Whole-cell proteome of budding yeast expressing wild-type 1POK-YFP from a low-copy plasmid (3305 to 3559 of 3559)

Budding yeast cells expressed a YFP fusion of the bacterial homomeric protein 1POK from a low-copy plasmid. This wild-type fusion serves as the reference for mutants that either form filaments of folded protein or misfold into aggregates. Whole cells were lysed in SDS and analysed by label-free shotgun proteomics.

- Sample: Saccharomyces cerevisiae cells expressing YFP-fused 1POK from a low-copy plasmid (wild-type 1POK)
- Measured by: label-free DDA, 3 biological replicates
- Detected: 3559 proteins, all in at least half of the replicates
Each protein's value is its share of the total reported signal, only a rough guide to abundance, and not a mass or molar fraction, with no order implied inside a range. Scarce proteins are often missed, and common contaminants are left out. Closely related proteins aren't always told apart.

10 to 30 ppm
symbol	accession	description
ADH2	P00331	Alcohol dehydrogenase 2
AIM22	P47051	Putative lipoate-protein ligase A
ATG1	P53104	Serine/threonine-protein kinase ATG1
AVT7	P40501	Vacuolar amino acid transporter 7
CDD1	Q06549	Cytidine deaminase
CIT2	P08679	Citrate synthase, peroxisomal
COX7	P10174	Cytochrome c oxidase subunit 7, mitochondrial
DAD1	Q12248	DASH complex subunit DAD1
DCN1	Q12395	Defective in cullin neddylation protein 1
ESC2	Q06340	Protein ESC2
FIG4	P42837	Polyphosphoinositide phosphatase
GIP4	P39732	GLC7-interacting protein 4
HRD1	Q08109	ERAD-associated E3 ubiquitin-protein ligase HRD1
ILM1	P47155	Protein ILM1
ISA2	Q12425	Iron-sulfur assembly protein 2
LAS21	P40367	GPI ethanolamine phosphate transferase 2
LRO1	P40345	Phospholipid:diacylglycerol acyltransferase
MAK31	P23059	N-alpha-acetyltransferase 38, NatC auxiliary subunit
MPS1	P54199	Serine/threonine-protein kinase MPS1
MRPL22	P53881	Large ribosomal subunit protein uL22m
MRPL39	P36533	Large ribosomal subunit protein bL33m
MSS2	P40990	Protein MSS2, mitochondrial
MTR2	P34232	mRNA transport regulator MTR2
PEX3	P28795	Peroxisomal biogenesis factor 3
PKH1	Q03407	Serine/threonine-protein kinase PKH1
POM33	Q12164	Pore membrane protein of 33 kDa
PRP46	Q12417	Pre-mRNA-splicing factor PRP46
PRR1	P28708	Serine/threonine-protein kinase PRR1
RDS3	Q06835	Pre-mRNA-splicing factor RDS3
RGA1	P39083	Rho-type GTPase-activating protein 1
RSA1	Q08932	Ribosome assembly 1 protein
SEM1	O94742	26S proteasome complex subunit SEM1
SPT20	P50875	SAGA complex subunit SPT20
STB1	P42845	Protein STB1
SYF1	Q04048	Pre-mRNA-splicing factor SYF1
TEL2	P53038	Telomere length regulation protein TEL2
THP1	Q08231	Nuclear mRNA export protein THP1
TOF2	Q02208	Topoisomerase 1-associated factor 2
TRM12	Q04235	tRNA wybutosine-synthesizing protein 2
TY1B-LR3	P0C2I6	Transposon Ty1-LR3 Gag-Pol polyprotein
UBC5	P15732	Ubiquitin-conjugating enzyme E2-16 kDa
UBX3	Q12229	UBX domain-containing protein 3
YBL086C	P38177	Uncharacterized protein YBL086C
YGR201C	P42936	Putative elongation factor 1 gamma homolog
YJL133C-A	Q3E7A3	Uncharacterized protein YJL133C-A
YLL032C	Q07834	KH domain-containing protein YLL032C
YND1	P40009	Golgi apyrase

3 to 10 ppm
gene	accession	protein_name
AAC1	P04710	ADP,ATP carrier protein 1
ACS1	Q01574	Acetyl-coenzyme A synthetase 1
ADK2	P26364	GTP:AMP phosphotransferase, mitochondrial
AGX1	P43567	Alanine--glyoxylate aminotransferase 1
AHC2	P25649	ADA histone acetyltransferase complex component 2
AIM39	Q08223	Altered inheritance of mitochondria protein 39, mitochondrial
ALY1	P36117	Arrestin-related trafficking adapter 6
ANB1	P19211	Eukaryotic translation initiation factor 5A-2
APC9	Q12107	Anaphase-promoting complex subunit 9
APS2	Q00381	AP-2 complex subunit sigma
ARG2	P40360	Amino-acid acetyltransferase, mitochondrial
ARP1	P38696	Centractin
ATG13	Q06628	Autophagy-related protein 13
ATG40	Q99325	Autophagy-related protein 40
AVT3	P36062	Vacuolar amino acid transporter 3
BBP1	Q12365	Spindle pole component BBP1
BDH2	P39713	Probable diacetyl reductase [(R)-acetoin forming] 2
BRL1	P38770	Nucleus export protein BRL1
BTN2	P53286	Protein BTN2
BUD31	P25337	Pre-mRNA-splicing factor BUD31
CCE1	Q03702	Cruciform cutting endonuclease 1, mitochondrial
CCW14	O13547	Covalently-linked cell wall protein 14
CDC26	P14724	Anaphase-promoting complex subunit CDC26
CEF1	Q03654	Pre-mRNA-splicing factor CEF1
CGR1	P53188	rRNA-processing protein CGR1
CLF1	Q12309	Pre-mRNA-splicing factor CLF1
CMC1	P36064	COX assembly mitochondrial protein
CNL1	Q06333	Biogenesis of lysosome-related organelles complex 1 subunit CNL1
COS9	P36034	Protein COS9
CSC1	Q06538	Calcium permeable stress-gated cation channel 1
CSN9	Q03981	COP9 signalosome complex subunit 9
CTI6	Q08923	Histone deacetylase complex subunit CTI6
CUP1-1	P0CX80	Copper metallothionein 1-1
CUS2	P53830	Cold sensitive U2 snRNA suppressor 2
CWC22	P53333	Pre-mRNA-splicing factor CWC22
CYC7	P00045	Cytochrome c isoform 2
DBR1	P24309	Lariat debranching enzyme
DFG5	Q05031	Mannan endo-1,6-alpha-mannosidase DFG5
DGK1	Q12382	CTP-dependent diacylglycerol kinase 1
DIF1	O13577	Damage-regulated import facilitator 1
DIG2	Q03373	Down-regulator of invasive growth 2
EFM3	P47163	Protein-lysine N-methyltransferase EFM3
ELO1	P39540	Fatty acid elongase 1
ELO2	P25358	Fatty acid elongase 2
ENA2	Q01896	Sodium/potassium exporting P-type ATPase 2
ERG24	P32462	Delta(14)-sterol reductase ERG24
ERR1	P0CX10	Enolase-related protein 1
ESA1	Q08649	Histone acetyltransferase ESA1
EXG2	P52911	Glucan 1,3-beta-glucosidase 2
FLC2	P39719	Flavin carrier protein 2
FPS1	P23900	Glycerol uptake/efflux facilitator protein
FRK1	Q03002	Fatty acyl-CoA synthetase and RNA processing-associated kinase 1
GRC3	Q07845	Polynucleotide 5'-hydroxyl-kinase GRC3
GUP1	P53154	Membrane-bound O-acyltransferase GUP1
GYP8	P43570	GTPase-activating protein GYP8
GZF3	P42944	Protein GZF3
HAP5	Q02516	Transcriptional activator HAP5
HIR3	P47171	Histone transcription regulator 3
HST1	P53685	NAD-dependent protein deacetylase HST1
HTB2	P02294	Histone H2B.2
HUA1	P40325	Proline-rich protein HUA1
HUA2	Q12134	Protein HUA2
HXT7	P39004	High-affinity hexose transporter HXT7
IDP3	P53982	Isocitrate dehydrogenase [NADP]
IPI1	P38803	Pre-rRNA-processing protein IPI1
ISM1	P48526	Isoleucine--tRNA ligase, mitochondrial
ISU1	Q03020	Iron sulfur cluster assembly protein 1, mitochondrial
ISY1	P21374	Pre-mRNA-splicing factor ISY1
JJJ1	P53863	J protein JJJ1
JJJ3	P47138	Diphthamide biosynthesis protein 4
KRE28	Q04431	Outer kinetochore KNL1 complex subunit KRE28
KTD1	P39548	Protein-toxin resistance protein KTD1
LAC1	P28496	Ceramide synthase LAC1
LOT5	P34234	Protein LOT5
LSM3	P57743	LSM complex subunit LSM3
LSM8	P47093	LSM2-LSM8 complex subunit LSM8
MATALPHA1	P0CY06	Mating-type protein ALPHA1
MATALPHA2	P0CY08	Mating-type protein ALPHA2
MDJ2	P42834	Mitochondrial DnaJ homolog 2
MDM12	Q92328	Mitochondrial distribution and morphology protein 12
MDM35	O60200	Mitochondrial distribution and morphology protein 35
MGA2	P40578	Protein MGA2
MGL2	Q03649	Monoacylglycerol lipase
MIX14	Q04341	Mitochondrial intermembrane space cysteine motif-containing protein MIX14
MKK2	P32491	MAP kinase kinase MKK2/SSP33
MNR2	P35724	Manganese resistance protein MNR2
MNT2	P53059	Alpha-1,3-mannosyltransferase MNT2
MRH4	P53166	ATP-dependent RNA helicase MRH4, mitochondrial
MRP10	O75012	Small ribosomal subunit protein mS37
MRPL32	P25348	Large ribosomal subunit protein bL32m
MSS18	P08593	Protein MSS18
MTC3	P53077	Maintenance of telomere capping protein 3, mitochondrial
MUP1	P50276	High-affinity methionine permease
NCS6	P53088	Cytoplasmic tRNA 2-thiolation protein 1
NIS1	P53939	Protein NIS1
NSE1	Q07913	Non-structural maintenance of chromosomes element 1
NTH2	P35172	Probable trehalase
OCA5	P38738	Oxidant-induced cell-cycle arrest protein 5
ORC4	P54791	Origin recognition complex subunit 4
PCL8	Q08966	PHO85 cyclin-8
PDR1	P12383	Transcription factor PDR1
PDR10	P51533	ATP-dependent permease PDR10
PET18	P25362	Protein PET18
PEX22	P39718	Peroxisome assembly protein 22
PFA4	Q12006	Palmitoyltransferase PFA4
PHM8	P40025	Phosphate metabolism protein 8
PHS1	P40857	Very-long-chain (3R)-3-hydroxyacyl-CoA dehydratase PHS1
PMA2	P19657	Plasma membrane ATPase 2
PMT3	P47190	Dolichyl-phosphate-mannose--protein mannosyltransferase 3
PPG1	P32838	Serine/threonine-protein phosphatase PP2A-like PPG1
PRM5	P40476	Pheromone-regulated membrane protein 5
PSF2	P40359	DNA replication complex GINS protein PSF2
PSH1	Q12161	RING finger protein PSH1
QCR6	P00127	Cytochrome b-c1 complex subunit 6, mitochondrial
QDR2	P40474	Quinidine resistance protein 2
RAX1	Q08760	Bud site selection protein RAX1
RAX2	Q12465	Bud site selection protein RAX2
RCR1	P38212	Protein RCR1
RKM5	Q12367	Ribosomal lysine N-methyltransferase 5
RME1	P32338	Zinc finger protein RME1
RNH1	Q04740	Ribonuclease H
RNR3	P21672	Ribonucleoside-diphosphate reductase large chain 2
RNY1	Q02933	Ribonuclease T2-like
RPL13A	Q12690	Large ribosomal subunit protein eL13A
RPS0A	P32905	Small ribosomal subunit protein uS2A
SBH2	P52871	Protein transport protein SBH2
SCM4	P32564	Protein SCM4
SDH6	Q3E785	Succinate dehydrogenase assembly factor 1, mitochondrial
SED1	Q01589	Cell wall protein SED1
SFP1	P32432	Transcription factor SFP1
SHG1	P38337	COMPASS component SHG1
SHR3	Q02774	Secretory component protein SHR3
SIC1	P38634	Protein SIC1
SIM1	P40472	Probable secreted beta-glucosidase SIM1
SIP2	P34164	SNF1 protein kinase subunit beta-2
SKN1	P33336	Beta-glucan synthesis-associated protein SKN1
SLO1	Q3E784	SCOCO-like protein 1
SND1	Q04007	SRP-independent targeting protein 1
SNF11	P38956	Transcription regulatory protein SNF11
SNM1	P40993	Ribonuclease MRP protein subunit SNM1
SNP1	Q00916	U1 small nuclear ribonucleoprotein 70 kDa homolog
SNZ3	P43545	Probable pyridoxal 5'-phosphate synthase subunit SNZ3
SPC105	P53148	Outer kinetochore KNL1 complex subunit SPC105
SPO24	Q3E752	Sporulation protein 24
SRO7	Q12038	Lethal(2) giant larvae protein homolog SRO7
SSF2	Q12153	Ribosome biogenesis protein SSF2
SSK1	Q07084	Osmolarity two-component system protein SSK1
STR3	P53101	Cystathionine beta-lyase
SUN4	P53616	Probable secreted beta-glucosidase SUN4
SWC7	Q06707	SWR1-complex protein 7
SWI5	P08153	Transcriptional factor SWI5
TDA5	Q06417	Uncharacterized oxidoreductase TDA5
TFB4	Q12004	General transcription and DNA repair factor IIH subunit TFB4
THI3	Q07471	Thiamine metabolism regulatory protein THI3
TMA10	Q06177	Translation machinery-associated protein 10
TMN2	Q04562	Transmembrane 9 superfamily member 2
TPO2	P53283	Polyamine transporter 2
TY1A-DR2	Q03964	Transposon Ty1-DR2 Gag polyprotein
TY1A-MR1	Q04215	Transposon Ty1-MR1 Gag polyprotein
TY1A-OL	Q92392	Transposon Ty1-OL Gag polyprotein
TY1B-JR2	P47100	Transposon Ty1-JR2 Gag-Pol polyprotein
TY1B-MR1	Q04214	Transposon Ty1-MR1 Gag-Pol polyprotein
TY2A-C	P25383	Transposon Ty2-C Gag polyprotein
UBP8	P50102	Ubiquitin carboxyl-terminal hydrolase 8
UIP3	P39547	ULP1-interacting protein 3
UIP4	Q08926	ULP1-interacting protein 4
UPS1	Q05776	Protein UPS1, mitochondrial
VID28	P40547	GID complex subunit 5
VPS20	Q04272	Vacuolar protein sorting-associated protein 20
YAH1	Q12184	Adrenodoxin homolog, mitochondrial
YAP1801	P38856	Clathrin coat assembly protein AP180A
YBR062C	P38239	Uncharacterized RING finger protein YBR062C
YCL042W	P25572	Putative uncharacterized protein YCL042W
YDL157C	Q12082	Uncharacterized protein YDL157C, mitochondrial
YJR149W	P47177	Putative nitronate monooxygenase
YKL023C-A	Q2V2P3	Uncharacterized protein YKL023C-A
YKL075C	P36083	Uncharacterized protein YKL075C
YKR078W	P36158	Uncharacterized protein YKR078W
YKR104W	P0CE69	Putative uncharacterized protein YKR104W
YLR352W	Q06479	F-box protein YLR352W
YLR460C	P54007	Uncharacterized protein YLR460C
YMR160W	Q03823	Uncharacterized protein YMR160W
YNR040W	P53736	Uncharacterized protein YNR040W
YOS1	Q3E834	Protein transport protein YOS1
YPK9	Q12697	Vacuolar cation-transporting ATPase YPK9
YPL108W	Q02872	Uncharacterized protein YPL108W
YPQ1	Q12010	Vacuolar lysine transporter YPQ1
YPR114W	Q06107	Uncharacterized TLC domain-containing protein YPR114W
YPS1	P32329	Aspartic proteinase 3
YRO2	P38079	Protein YRO2

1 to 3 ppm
gene	protein_id	protein
CCW12	Q12127	Covalently-linked cell wall protein 12
EPT1	P22140	Choline/ethanolaminephosphotransferase 1
FAR7	P43592	Factor arrest protein 7
FLC1	Q08967	Flavin carrier protein 1
HTB1	P02293	Histone H2B.1
HXT6	P39003	High-affinity hexose transporter HXT6
LCB3	P47013	Dihydrosphingosine 1-phosphate phosphatase LCB3
MLS1	P30952	Malate synthase 1
NBL1	Q3E7Y6	N-terminal-borealin-like protein
NUR1	Q12066	Nuclear rim protein 1
SNF8	Q12483	Vacuolar-sorting protein SNF8
SPS100	P13130	Sporulation-specific wall maturation protein
YIP4	P53093	Protein YIP4
YNL046W	P53956	Uncharacterized endoplasmic reticulum membrane protein YNL046W
YOR097C	Q12274	Uncharacterized protein YOR097C
YPS7	Q06325	Aspartic proteinase yapsin-7

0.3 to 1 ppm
gene_name	protein_id	protein_name
TEC1	P18412	Ty transcription activator TEC1
YRF1-3	P0CX14	Y' element ATP-dependent helicase protein 1 copy 3